Aatf Protein AATF in Rattus norvegicus [Q9QYW0]

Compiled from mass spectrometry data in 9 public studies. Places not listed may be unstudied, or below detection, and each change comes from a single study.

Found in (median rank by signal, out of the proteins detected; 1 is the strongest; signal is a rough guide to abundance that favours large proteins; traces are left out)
- INS-1 cells [#1700 of 5000 (1 study)]
- heart primordium [#2300 of 7200 (1 study)]
- R28 cells [#1800 of 4200 (1 study)]
- INS-1 832/13 cells [#2100 of 3200 (1 study)]
- primitive heart tube [#3100 of 7100 (1 study)]
- RCS cells [#2300 of 3400 (1 study)]
- NR8383 cells [#3300 of 6000 (1 study)]
- INS-1E cells [#5200 of 10000 (1 study)]
- bone marrow mesenchymal stromal cells [#4600 of 7300 (1 study)]

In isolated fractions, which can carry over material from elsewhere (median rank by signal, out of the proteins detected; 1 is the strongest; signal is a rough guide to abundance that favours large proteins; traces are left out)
- INS-1E cells, nucleus [#1700 of 9300 (1 study)]

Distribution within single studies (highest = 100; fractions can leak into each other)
- fractions of INS-1E cells: nucleus 100, whole 13, membranes 13, cytoplasm 3

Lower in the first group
- 3 days of differentiation vs undifferentiated myoblasts [membrane-enriched fraction of rat L6 myoblast cell line differentiated into myotubes]: 1.5-fold (n=3)
- 7-day myotubes vs undifferentiated myoblasts [membrane-enriched fraction of rat L6 myoblast cell line differentiated into myotubes]: 1.4-fold (n=3)

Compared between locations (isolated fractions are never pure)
- cytoplasm vs total lysate [Rattus norvegicus INS-1E cells]: 6.7-fold lower (n=3)
- nucleus vs total lysate [Rattus norvegicus INS-1E cells]: 7.2-fold higher (n=3)